# Rattus norvegicus Krr1, KRR1 small subunit processome component

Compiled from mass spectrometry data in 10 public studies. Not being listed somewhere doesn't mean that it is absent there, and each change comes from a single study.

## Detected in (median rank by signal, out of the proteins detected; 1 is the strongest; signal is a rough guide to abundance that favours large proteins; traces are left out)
- heart primordium — no. 1300 of 7200 (1 study)
- primitive heart tube — no. 1900 of 7100 (1 study)
- INS-1 cells — no. 1900 of 5000 (1 study)
- R28 cells — no. 2700 of 4200 (1 study)
- bone marrow mesenchymal stromal cells — no. 3600 of 7300 (1 study)
- NR8383 cells — no. 3300 of 6000 (1 study)
- INS-1E cells — no. 4400 of 10000 (1 study)
- neurointermediate lobe of pituitary — no. 5000 of 7400 (2 studies, 4900 to 5200)

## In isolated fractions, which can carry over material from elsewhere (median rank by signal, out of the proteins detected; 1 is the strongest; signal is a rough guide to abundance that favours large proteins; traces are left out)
- INS-1E cells, nucleus — no. 1600 of 9300 (1 study)

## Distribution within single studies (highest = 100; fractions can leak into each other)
- fractions of INS-1E cells: nucleus 100, membranes 23, whole 17

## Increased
- colonic epithelial cells isolated from male Wistar Munich rats; bile acid diet (1% w/w, 10 days) vs control diet: 1.3× (n=5)

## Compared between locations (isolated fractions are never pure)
- femoral bone tissue of rats; defect callus with scaffold vs contralateral bone, diabetic rats, 21 days: 1.5× higher (n=4)
- Rattus norvegicus INS-1E cells; nucleus vs total lysate: 5.4× higher (n=3)